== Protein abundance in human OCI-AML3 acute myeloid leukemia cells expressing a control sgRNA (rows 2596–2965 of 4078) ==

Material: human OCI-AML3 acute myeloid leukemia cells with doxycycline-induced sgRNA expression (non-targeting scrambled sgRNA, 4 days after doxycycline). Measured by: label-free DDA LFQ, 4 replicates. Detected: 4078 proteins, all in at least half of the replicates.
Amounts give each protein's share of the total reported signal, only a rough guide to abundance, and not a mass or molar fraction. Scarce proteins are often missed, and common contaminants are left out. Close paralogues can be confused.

- PRMT3 Protein arginine N-methyltransferase 3: 32 ppm, seen in 3 of 4
- ALDH6A1 Methylmalonate-semialdehyde/malonate-semialdehyde dehydrogenase [acylating], mitochondrial: 32 ppm
- GPAA1 GPI-anchor transamidase component GPAA1: 32 ppm
- BCKDHB 2-oxoisovalerate dehydrogenase subunit beta, mitochondrial: 32 ppm
- MRPS25 Small ribosomal subunit protein mS25: 32 ppm
- EPN1 Epsin-1: 32 ppm
- RAB3GAP1 Rab3 GTPase-activating protein catalytic subunit: 32 ppm
- DDX20 Probable ATP-dependent RNA helicase DDX20: 32 ppm
- SLC7A1 High affinity cationic amino acid transporter 1: 32 ppm
- RIDA 2-iminobutanoate/2-iminopropanoate deaminase: 32 ppm, seen in 3 of 4
- DDX52 Probable ATP-dependent RNA helicase DDX52: 32 ppm
- WASHC2A WASH complex subunit 2A: 32 ppm
- SMARCC2 SWI/SNF complex subunit SMARCC2: 32 ppm
- PLCB3 1-phosphatidylinositol 4,5-bisphosphate phosphodiesterase beta-3: 32 ppm
- KIAA0930 Uncharacterized protein KIAA0930: 32 ppm
- ELP2 Elongator complex protein 2: 32 ppm
- SDC2 Syndecan-2: 32 ppm
- RPIA Ribose-5-phosphate isomerase: 32 ppm
- HTATIP2 Protein HTATIP2: 32 ppm
- HAGH Hydroxyacylglutathione hydrolase, mitochondrial: 32 ppm, seen in 3 of 4
- PNPO Pyridoxine-5'-phosphate oxidase: 32 ppm
- SPTAN1 Spectrin alpha chain, non-erythrocytic 1: 32 ppm
- SRPK2 SRSF protein kinase 2: 32 ppm
- PSMD5 26S proteasome non-ATPase regulatory subunit 5: 32 ppm
- SNX27 Sorting nexin-27: 32 ppm
- MRPL11 Large ribosomal subunit protein uL11m: 32 ppm
- GOSR1 Golgi SNAP receptor complex member 1: 32 ppm, seen in 3 of 4
- FECH Ferrochelatase, mitochondrial: 32 ppm
- DCP1A mRNA-decapping enzyme 1A: 32 ppm
- HEATR3 HEAT repeat-containing protein 3: 32 ppm
- GADD45GIP1 Large ribosomal subunit protein mL64: 32 ppm
- PUM1 Pumilio homolog 1: 32 ppm
- GNE Bifunctional UDP-N-acetylglucosamine 2-epimerase/N-acetylmannosamine kinase: 32 ppm
- ZNF638 Zinc finger protein 638: 32 ppm
- MCCC2 Methylcrotonoyl-CoA carboxylase beta chain, mitochondrial: 32 ppm
- SH3GLB1 Endophilin-B1: 32 ppm
- RIOK2 Serine/threonine-protein kinase RIO2: 32 ppm
- CD70 CD70 antigen: 32 ppm
- MACF1 Microtubule-actin cross-linking factor 1, isoforms 1/2/3/4/5: 31 ppm
- XPO4 Exportin-4: 31 ppm
- REXO2 Oligoribonuclease, mitochondrial: 31 ppm, seen in 3 of 4
- NBN Nibrin: 31 ppm
- CDKN2C Cyclin-dependent kinase 4 inhibitor C: 31 ppm
- ILKAP Integrin-linked kinase-associated serine/threonine phosphatase 2C: 31 ppm
- PPIL4 Peptidyl-prolyl cis-trans isomerase-like 4: 31 ppm
- ECPAS Proteasome adapter and scaffold protein ECM29: 31 ppm
- HSPA4L Heat shock 70 kDa protein 4L: 31 ppm
- CDK5RAP3 CDK5 regulatory subunit-associated protein 3: 31 ppm
- NIPSNAP3A Protein NipSnap homolog 3A: 31 ppm
- TPRKB EKC/KEOPS complex subunit TPRKB: 31 ppm
- SATB2 DNA-binding protein SATB2: 31 ppm
- ALG5 Dolichyl-phosphate beta-glucosyltransferase: 31 ppm
- DFFA DNA fragmentation factor subunit alpha: 31 ppm
- P3H1 Prolyl 3-hydroxylase 1: 31 ppm
- SLTM SAFB-like transcription modulator: 31 ppm
- MCCC1 Methylcrotonoyl-CoA carboxylase subunit alpha, mitochondrial: 31 ppm
- RBM27 RNA-binding protein 27: 31 ppm
- GPATCH8 G patch domain-containing protein 8: 31 ppm, seen in 3 of 4
- RPRD1A Regulation of nuclear pre-mRNA domain-containing protein 1A: 31 ppm
- COMMD8 COMM domain-containing protein 8: 31 ppm
- MVD Diphosphomevalonate decarboxylase: 31 ppm
- ARL2 ADP-ribosylation factor-like protein 2: 31 ppm
- DBR1 Lariat debranching enzyme: 31 ppm
- MRPL15 Large ribosomal subunit protein uL15m: 31 ppm
- CSNK1A1/CSNK1A1L Casein kinase I isoform alpha: 31 ppm
- CHMP7 Charged multivesicular body protein 7: 31 ppm
- ARHGAP30 Rho GTPase-activating protein 30: 31 ppm
- TBCD Tubulin-specific chaperone D: 31 ppm
- MRFAP1 MORF4 family-associated protein 1: 31 ppm, seen in 3 of 4
- CCNB1 G2/mitotic-specific cyclin-B1: 31 ppm
- WDR4 tRNA (guanine-N(7)-)-methyltransferase non-catalytic subunit WDR4: 31 ppm
- GTF2F1 General transcription factor IIF subunit 1: 31 ppm
- ARFGAP1 ADP-ribosylation factor GTPase-activating protein 1: 31 ppm
- VAMP7 Vesicle-associated membrane protein 7: 31 ppm
- PIH1D1 PIH1 domain-containing protein 1: 31 ppm
- FBXO22 F-box only protein 22: 31 ppm
- IMP3 U3 small nucleolar ribonucleoprotein protein IMP3: 31 ppm
- AAR2 Protein AAR2 homolog: 31 ppm
- RTF1 RNA polymerase-associated protein RTF1 homolog: 31 ppm
- SNX17 Sorting nexin-17: 31 ppm
- TNS3 Tensin-3: 30 ppm
- WDR70 WD repeat-containing protein 70: 30 ppm
- MRPS15 Small ribosomal subunit protein uS15m: 30 ppm
- ZMAT2 Zinc finger matrin-type protein 2: 30 ppm
- SMG6 Telomerase-binding protein EST1A: 30 ppm, seen in 3 of 4
- ELP3 Elongator complex protein 3: 30 ppm
- PSMG2 Proteasome assembly chaperone 2: 30 ppm
- NFYA Nuclear transcription factor Y subunit alpha: 30 ppm
- UBLCP1 Ubiquitin-like domain-containing CTD phosphatase 1: 30 ppm
- FLAD1 FAD synthase: 30 ppm
- TRIP11 Thyroid receptor-interacting protein 11: 30 ppm, seen in 2 of 4
- NOL10 Nucleolar protein 10: 30 ppm
- ANKRD28 Serine/threonine-protein phosphatase 6 regulatory ankyrin repeat subunit A: 30 ppm, seen in 3 of 4
- STK24 Serine/threonine-protein kinase 24: 30 ppm, seen in 3 of 4
- FXR2 RNA-binding protein FXR2: 30 ppm
- TRIM65 E3 ubiquitin-protein ligase TRIM65: 30 ppm
- MRPS10 Small ribosomal subunit protein uS10m: 30 ppm, seen in 3 of 4
- GNPAT Dihydroxyacetone phosphate acyltransferase: 30 ppm
- CBX5 Chromobox protein homolog 5: 30 ppm
- LPCAT2 Lysophosphatidylcholine acyltransferase 2: 30 ppm
- RPS6KB1 Ribosomal protein S6 kinase beta-1: 30 ppm
- CELF1 CUGBP Elav-like family member 1: 30 ppm
- C11orf54 Ester hydrolase C11orf54: 30 ppm
- AARS2 Alanine--tRNA ligase, mitochondrial: 30 ppm
- CDK9 Cyclin-dependent kinase 9: 30 ppm
- CD46 Membrane cofactor protein: 30 ppm, seen in 3 of 4
- DNAJB6 DnaJ homolog subfamily B member 6: 30 ppm
- STAM Signal transducing adapter molecule 1: 30 ppm
- NUDT19 Acyl-coenzyme A diphosphatase NUDT19: 30 ppm
- NCDN Neurochondrin: 30 ppm
- CRNKL1 Crooked neck-like protein 1: 30 ppm
- ENO2 Gamma-enolase: 30 ppm
- SUCLA2 Succinate--CoA ligase [ADP-forming] subunit beta, mitochondrial: 30 ppm
- PSD4 PH and SEC7 domain-containing protein 4: 30 ppm
- UBE3A Ubiquitin-protein ligase E3A: 30 ppm
- ARID3A AT-rich interactive domain-containing protein 3A: 30 ppm
- POFUT1 GDP-fucose protein O-fucosyltransferase 1: 30 ppm
- STEAP3 Metalloreductase STEAP3: 30 ppm
- METTL3 N(6)-adenosine-methyltransferase catalytic subunit METTL3: 30 ppm
- AAGAB Alpha- and gamma-adaptin-binding protein p34: 30 ppm
- GMIP GEM-interacting protein: 30 ppm
- NOL7 U3 small nucleolar RNA-associated protein NOL7: 30 ppm, seen in 3 of 4
- FKBP11 Peptidyl-prolyl cis-trans isomerase FKBP11: 30 ppm
- AMPD2 AMP deaminase 2: 30 ppm
- GOLM1 Golgi membrane protein 1: 30 ppm
- NCBP3 Nuclear cap-binding protein subunit 3: 30 ppm
- NCK1 SH2/SH3 adapter protein NCK1: 29 ppm
- EXOC2 Exocyst complex component 2: 29 ppm
- USP9X/USP9Y Ubiquitin carboxyl-terminal hydrolase 9X: 29 ppm
- PCCB Propionyl-CoA carboxylase beta chain, mitochondrial: 29 ppm
- CALCOCO2 Calcium-binding and coiled-coil domain-containing protein 2: 29 ppm
- RHEX Regulator of hemoglobinization and erythroid cell expansion protein: 29 ppm, seen in 3 of 4
- PIGU GPI-anchor transamidase component PIGU: 29 ppm, seen in 3 of 4
- PRKAR2B cAMP-dependent protein kinase type II-beta regulatory subunit: 29 ppm
- CEBPA CCAAT/enhancer-binding protein alpha: 29 ppm
- BLM RecQ-like DNA helicase BLM: 29 ppm
- HBS1L HBS1-like protein: 29 ppm
- NME3 Nucleoside diphosphate kinase 3: 29 ppm
- TFB2M Dimethyladenosine transferase 2, mitochondrial: 29 ppm
- RDH11 Retinol dehydrogenase 11: 29 ppm
- PIGT GPI-anchor transamidase component PIGT: 29 ppm
- DHX29 ATP-dependent RNA helicase DHX29: 29 ppm
- SPC24 Kinetochore protein Spc24: 29 ppm
- RCL1 RNA 3'-terminal phosphate cyclase-like protein: 29 ppm
- ASCC2 Activating signal cointegrator 1 complex subunit 2: 29 ppm
- PPWD1 Peptidylprolyl isomerase domain and WD repeat-containing protein 1: 29 ppm
- PITRM1 Presequence protease, mitochondrial: 29 ppm
- C5orf22 UPF0489 protein C5orf22: 29 ppm
- PIGS GPI-anchor transamidase component PIGS: 29 ppm
- AQR RNA helicase aquarius: 29 ppm
- CTDSPL2 CTD small phosphatase-like protein 2: 29 ppm
- GPKOW G-patch domain and KOW motifs-containing protein: 29 ppm
- STAU2 Double-stranded RNA-binding protein Staufen homolog 2: 29 ppm
- MPG DNA-3-methyladenine glycosylase: 29 ppm
- SEC24A Protein transport protein Sec24A: 29 ppm
- COQ8A Atypical kinase COQ8A, mitochondrial: 29 ppm
- GATAD2A Transcriptional repressor p66-alpha: 29 ppm
- ARFGEF1 Brefeldin A-inhibited guanine nucleotide-exchange protein 1: 29 ppm
- DDX55 ATP-dependent RNA helicase DDX55: 29 ppm
- PRKAA1 5'-AMP-activated protein kinase catalytic subunit alpha-1: 29 ppm
- RNF181 E3 ubiquitin-protein ligase RNF181: 29 ppm
- TGFB1 Transforming growth factor beta-1 proprotein: 29 ppm
- CD38 ADP-ribosyl cyclase/cyclic ADP-ribose hydrolase 1: 29 ppm
- YARS2 Tyrosine--tRNA ligase, mitochondrial: 29 ppm
- RCC1L RCC1-like G exchanging factor-like protein: 29 ppm
- ZNF598 E3 ubiquitin-protein ligase ZNF598: 29 ppm
- DHX38 Pre-mRNA-splicing factor ATP-dependent RNA helicase PRP16: 29 ppm
- STXBP3 Syntaxin-binding protein 3: 29 ppm
- PLBD2 Putative phospholipase B-like 2: 29 ppm
- TTF2 Transcription termination factor 2: 29 ppm
- METTL13 eEF1A lysine and N-terminal methyltransferase: 29 ppm
- NUBP1 Cytosolic Fe-S cluster assembly factor NUBP1: 29 ppm
- PPP3R1 Calcineurin subunit B type 1: 29 ppm
- USP22/USP27X Ubiquitin carboxyl-terminal hydrolase 22: 28 ppm
- PRIM1 DNA primase small subunit: 28 ppm
- PAFAH1B3 Platelet-activating factor acetylhydrolase IB subunit alpha1: 28 ppm
- KNTC1 Kinetochore-associated protein 1: 28 ppm
- MRPL20 Large ribosomal subunit protein bL20m: 28 ppm, seen in 3 of 4
- EXOC7 Exocyst complex component 7: 28 ppm
- NKRF NF-kappa-B-repressing factor: 28 ppm
- APIP Methylthioribulose-1-phosphate dehydratase: 28 ppm
- SNAP29 Synaptosomal-associated protein 29: 28 ppm
- SCARB2 Lysosome membrane protein 2: 28 ppm
- NVL Nuclear valosin-containing protein-like: 28 ppm
- SLK STE20-like serine/threonine-protein kinase: 28 ppm
- TMEM205 Transmembrane protein 205: 28 ppm, seen in 3 of 4
- RNF2 E3 ubiquitin-protein ligase RING2: 28 ppm, seen in 3 of 4
- POLD3 DNA polymerase delta subunit 3: 28 ppm
- THOC6 THO complex subunit 6: 28 ppm
- ACSL5 Long-chain-fatty-acid--CoA ligase 5: 28 ppm
- CWC15 Spliceosome-associated protein CWC15 homolog: 28 ppm
- MRRF Ribosome-recycling factor, mitochondrial: 28 ppm
- WIPI2 WD repeat domain phosphoinositide-interacting protein 2: 28 ppm
- MACROD1 ADP-ribose glycohydrolase MACROD1: 28 ppm, seen in 3 of 4
- FASTKD2 FAST kinase domain-containing protein 2, mitochondrial: 28 ppm
- CHMP1A Charged multivesicular body protein 1a: 28 ppm
- NELFA Negative elongation factor A: 28 ppm
- RMND1 Required for meiotic nuclear division protein 1 homolog: 28 ppm
- INTS2 Integrator complex subunit 2: 28 ppm
- CISD1 CDGSH iron-sulfur domain-containing protein 1: 28 ppm
- SRA1 Steroid receptor RNA activator 1: 28 ppm
- IAH1 Isoamyl acetate-hydrolyzing esterase 1 homolog: 28 ppm
- ZEB2 Zinc finger E-box-binding homeobox 2: 28 ppm
- TIA1 Cytotoxic granule associated RNA binding protein TIA1: 28 ppm
- WDFY1 WD repeat and FYVE domain-containing protein 1: 28 ppm
- GNL2 Nucleolar GTP-binding protein 2: 28 ppm
- MBD1 Methyl-CpG-binding domain protein 1: 28 ppm
- NAA25 N-alpha-acetyltransferase 25, NatB auxiliary subunit: 28 ppm
- MRPS17 Small ribosomal subunit protein uS17m: 28 ppm
- USP47 Ubiquitin carboxyl-terminal hydrolase 47: 28 ppm
- ARMC8 Armadillo repeat-containing protein 8: 27 ppm
- PRPF38A Pre-mRNA-splicing factor 38A: 27 ppm
- GNL3L Guanine nucleotide-binding protein-like 3-like protein: 27 ppm
- AGPAT5 1-acyl-sn-glycerol-3-phosphate acyltransferase epsilon: 27 ppm
- EEFSEC Selenocysteine-specific elongation factor: 27 ppm
- PHF6 PHD finger protein 6: 27 ppm
- NSMAF Protein FAN: 27 ppm
- VAV1 Proto-oncogene vav: 27 ppm
- PTRHD1 Putative peptidyl-tRNA hydrolase PTRHD1: 27 ppm
- LSM1 U6 snRNA-associated Sm-like protein LSm1: 27 ppm, seen in 3 of 4
- TACC3 Transforming acidic coiled-coil-containing protein 3: 27 ppm
- DHRS7B Dehydrogenase/reductase SDR family member 7B: 27 ppm
- AATF Protein AATF: 27 ppm
- POMP Proteasome maturation protein: 27 ppm, seen in 3 of 4
- GRIPAP1 GRIP1-associated protein 1: 27 ppm
- CNOT9 CCR4-NOT transcription complex subunit 9: 27 ppm
- EXOSC5 Exosome complex component RRP46: 27 ppm
- RIC8A Chaperone Ric-8A: 27 ppm
- RAF1 RAF proto-oncogene serine/threonine-protein kinase: 27 ppm
- PAXBP1 PAX3- and PAX7-binding protein 1: 27 ppm
- PDXDC1 Pyridoxal-dependent decarboxylase domain-containing protein 1: 27 ppm
- DYNLT1 Dynein light chain Tctex-type 1: 27 ppm, seen in 3 of 4
- TRAPPC2L Trafficking protein particle complex subunit 2-like protein: 27 ppm
- Q6ZSR9 Uncharacterized protein FLJ45252: 27 ppm, seen in 3 of 4
- PPP1R10 Serine/threonine-protein phosphatase 1 regulatory subunit 10: 27 ppm
- ALG3 Dol-P-Man:Man(5)GlcNAc(2)-PP-Dol alpha-1,3-mannosyltransferase: 27 ppm, seen in 3 of 4
- RNF214 RING finger protein 214: 27 ppm
- MRPS5 Small ribosomal subunit protein uS5m: 27 ppm
- ELOVL5/ELOVL2 Very long chain fatty acid elongase 5: 27 ppm, seen in 3 of 4
- RPRD2 Regulation of nuclear pre-mRNA domain-containing protein 2: 27 ppm
- TXNRD2 Thioredoxin reductase 2, mitochondrial: 27 ppm
- NUDT2 Bis(5'-nucleosyl)-tetraphosphatase [asymmetrical]: 27 ppm
- SMAP2 Stromal membrane-associated protein 2: 27 ppm
- PTBP3 Polypyrimidine tract-binding protein 3: 27 ppm, seen in 3 of 4
- CBL E3 ubiquitin-protein ligase CBL: 27 ppm
- COMMD4 COMM domain-containing protein 4: 27 ppm
- SRC/YES1 Proto-oncogene tyrosine-protein kinase Src: 27 ppm, seen in 3 of 4
- CDK7 Cyclin-dependent kinase 7: 27 ppm, seen in 3 of 4
- PPP6R2 Serine/threonine-protein phosphatase 6 regulatory subunit 2: 27 ppm
- PKN1 Serine/threonine-protein kinase N1: 27 ppm
- GTF2H3 General transcription factor IIH subunit 3: 27 ppm
- EXOSC6 Exosome complex component MTR3: 27 ppm
- SCO2 Protein SCO2 homolog, mitochondrial: 27 ppm
- TTI1 TELO2-interacting protein 1 homolog: 27 ppm
- PRKCB Protein kinase C beta type: 27 ppm
- EXOSC8 Exosome complex component RRP43: 27 ppm
- BIRC6 Dual E2 ubiquitin-conjugating enzyme/E3 ubiquitin-protein ligase BIRC6: 27 ppm
- TATDN1 Deoxyribonuclease TATDN1: 27 ppm
- MAX Protein max: 27 ppm
- ZC3HAV1L Zinc finger CCCH-type antiviral protein 1-like: 27 ppm
- PPP3CB Serine/threonine-protein phosphatase 2B catalytic subunit beta isoform: 26 ppm
- PIK3CD Phosphatidylinositol 4,5-bisphosphate 3-kinase catalytic subunit delta isoform: 26 ppm
- KIF2C Kinesin-like protein KIF2C: 26 ppm
- NOP9 Nucleolar protein 9: 26 ppm
- RAB5B Ras-related protein Rab-5B: 26 ppm
- RIF1 Telomere-associated protein RIF1: 26 ppm
- DHODH Dihydroorotate dehydrogenase (quinone), mitochondrial: 26 ppm
- UBAP2 Ubiquitin-associated protein 2: 26 ppm
- ABCF3 ATP-binding cassette sub-family F member 3: 26 ppm
- PAK1IP1 p21-activated protein kinase-interacting protein 1: 26 ppm
- FOXRED1 FAD-dependent oxidoreductase domain-containing protein 1: 26 ppm
- NUP42 Nucleoporin NUP42: 26 ppm
- PALS2 Protein PALS2: 26 ppm
- DGKZ Diacylglycerol kinase zeta: 26 ppm
- TARS2 Threonine--tRNA ligase, mitochondrial: 26 ppm
- GTF3C5 General transcription factor 3C polypeptide 5: 26 ppm
- RRM2B Ribonucleoside-diphosphate reductase subunit M2 B: 26 ppm
- STAT3 Signal transducer and activator of transcription 3: 26 ppm
- CDK5 Cyclin-dependent kinase 5: 26 ppm
- XAB2 Pre-mRNA-splicing factor SYF1: 26 ppm
- TELO2 Telomere length regulation protein TEL2 homolog: 26 ppm
- GABPA GA-binding protein alpha chain: 26 ppm
- MRPS2 Small ribosomal subunit protein uS2m: 26 ppm
- CLEC11A C-type lectin domain family 11 member A: 26 ppm
- PREX1 Phosphatidylinositol 3,4,5-trisphosphate-dependent Rac exchanger 1 protein: 26 ppm
- YME1L1 ATP-dependent zinc metalloprotease YME1L1: 26 ppm
- MSRA Mitochondrial peptide methionine sulfoxide reductase: 26 ppm
- DCTN4 Dynactin subunit 4: 26 ppm, seen in 3 of 4
- C9orf78 Splicing factor C9orf78: 26 ppm
- ELANE Neutrophil elastase: 26 ppm
- DIAPH2 Protein diaphanous homolog 2: 26 ppm
- PBDC1 Protein PBDC1: 26 ppm
- LARP4 La-related protein 4: 26 ppm
- TAX1BP1 Tax1-binding protein 1: 26 ppm, seen in 3 of 4
- AACS Acetoacetyl-CoA synthetase: 26 ppm
- GOPC Golgi-associated PDZ and coiled-coil motif-containing protein: 26 ppm
- PML Protein PML: 26 ppm
- PPCS Phosphopantothenate--cysteine ligase: 26 ppm
- CDK2 Cyclin-dependent kinase 2: 26 ppm
- EMC8 ER membrane protein complex subunit 8: 26 ppm
- ZFAND1 AN1-type zinc finger protein 1: 26 ppm
- PPM1F Protein phosphatase 1F: 26 ppm
- FOXK1 Forkhead box protein K1: 26 ppm
- NDUFB7 NADH dehydrogenase [ubiquinone] 1 beta subcomplex subunit 7: 26 ppm
- RFC1 Replication factor C subunit 1: 26 ppm
- RB1 Retinoblastoma-associated protein: 26 ppm
- POLR1E DNA-directed RNA polymerase I subunit RPA49: 26 ppm
- USP19 Ubiquitin carboxyl-terminal hydrolase 19: 26 ppm
- NPTN Neuroplastin: 26 ppm
- EML3 Echinoderm microtubule-associated protein-like 3: 26 ppm
- RNF40 E3 ubiquitin-protein ligase BRE1B: 25 ppm
- HOMER3 Homer protein homolog 3: 25 ppm
- MAP1LC3B/MAP1LC3B2 Microtubule-associated protein 1 light chain 3 beta: 25 ppm, seen in 3 of 4
- MRPL28 Large ribosomal subunit protein bL28m: 25 ppm
- WDR41 WD repeat-containing protein 41: 25 ppm, seen in 3 of 4
- RPP40 Ribonuclease P protein subunit p40: 25 ppm
- STK39 STE20/SPS1-related proline-alanine-rich protein kinase: 25 ppm
- LIG3 DNA ligase 3: 25 ppm
- SLX9 Ribosome biogenesis protein SLX9 homolog: 25 ppm
- CTNND1 Catenin delta-1: 25 ppm
- SLC25A12 Electrogenic aspartate/glutamate antiporter SLC25A12, mitochondrial: 25 ppm
- SAAL1 Protein SAAL1: 25 ppm
- FAM114A2 Protein FAM114A2: 25 ppm
- PALM2AKAP2 PALM2-AKAP2 fusion protein: 25 ppm
- CCDC22 Coiled-coil domain-containing protein 22: 25 ppm
- ATP6V1D V-type proton ATPase subunit D: 25 ppm
- MRM3 rRNA methyltransferase 3, mitochondrial: 25 ppm
- NDUFS4 NADH dehydrogenase [ubiquinone] iron-sulfur protein 4, mitochondrial: 25 ppm, seen in 2 of 4
- RMDN3 Regulator of microtubule dynamics protein 3: 25 ppm
- AHCTF1 Protein ELYS: 25 ppm
- SIPA1 Signal-induced proliferation-associated protein 1: 25 ppm
- SWAP70 Switch-associated protein 70: 25 ppm
- ACOT9 Acyl-coenzyme A thioesterase 9, mitochondrial: 25 ppm
- EED Polycomb protein EED: 25 ppm
- XRCC4 DNA repair protein XRCC4: 25 ppm
- NUDCD3 NudC domain-containing protein 3: 25 ppm
- NDUFB1 NADH dehydrogenase [ubiquinone] 1 beta subcomplex subunit 1: 25 ppm, seen in 3 of 4
- INF2 Inverted formin-2: 25 ppm
- PAPSS1 Bifunctional 3'-phosphoadenosine 5'-phosphosulfate synthase 1: 25 ppm
- HGS Hepatocyte growth factor-regulated tyrosine kinase substrate: 25 ppm
- KRR1 KRR1 small subunit processome component homolog: 25 ppm
- ADNP Activity-dependent neuroprotector homeobox protein: 25 ppm
- SMARCAD1 SWI/SNF-related matrix-associated actin-dependent regulator of chromatin subfamily A containing DEAD/H box 1: 25 ppm
- DHFR Dihydrofolate reductase: 25 ppm
- THUMPD3 tRNA (guanine(6)-N(2))-methyltransferase THUMP3: 25 ppm
- OGFRL1 Opioid growth factor receptor-like protein 1: 25 ppm
- LIPA Lysosomal acid lipase/cholesteryl ester hydrolase: 25 ppm
- CERT1 Ceramide transfer protein: 25 ppm
- MLH1 DNA mismatch repair protein Mlh1: 25 ppm
- POLR2D DNA-directed RNA polymerase II subunit RPB4: 25 ppm
- GPHN Gephyrin: 25 ppm
- EIF1AD Probable RNA-binding protein EIF1AD: 25 ppm
- MICU2 Calcium uptake protein 2, mitochondrial: 25 ppm
- SCAF11 Protein SCAF11: 25 ppm
- ERAP1 Endoplasmic reticulum aminopeptidase 1: 25 ppm
- CEBPD CCAAT/enhancer-binding protein delta: 25 ppm
- CRK Adapter molecule crk: 25 ppm
- ASPH Aspartyl/asparaginyl beta-hydroxylase: 25 ppm
- WAC WW domain-containing adapter protein with coiled-coil: 25 ppm
- OPLAH 5-oxoprolinase: 24 ppm
- TRIP4 Activating signal cointegrator 1: 24 ppm
- ISOC1 Isochorismatase domain-containing protein 1: 24 ppm
- SCCPDH Saccharopine dehydrogenase-like oxidoreductase: 24 ppm
- SEC62 Translocation protein SEC62: 24 ppm, seen in 3 of 4
- CSNK1D/CSNK1E Casein kinase I isoform delta: 24 ppm
- ATAD3B ATPase family AAA domain-containing protein 3B: 24 ppm
- AVL9 Late secretory pathway protein AVL9 homolog: 24 ppm
- PXK PX domain-containing protein kinase-like protein: 24 ppm
- ABCD1 ATP-binding cassette sub-family D member 1: 24 ppm
- ARMC10 Armadillo repeat-containing protein 10: 24 ppm